ca2 Carbonic anhydrase in Solanum lycopersicum

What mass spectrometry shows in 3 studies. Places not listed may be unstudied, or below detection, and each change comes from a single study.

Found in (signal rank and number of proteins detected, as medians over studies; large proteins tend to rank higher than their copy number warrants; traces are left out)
* leaf; #110 of 2100 (1 study)

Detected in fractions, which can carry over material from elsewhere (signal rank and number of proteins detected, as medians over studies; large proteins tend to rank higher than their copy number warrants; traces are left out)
* leaf, apoplast; #45 of 520 (1 study)
* phloem exudate; #260 of 1900 (1 study)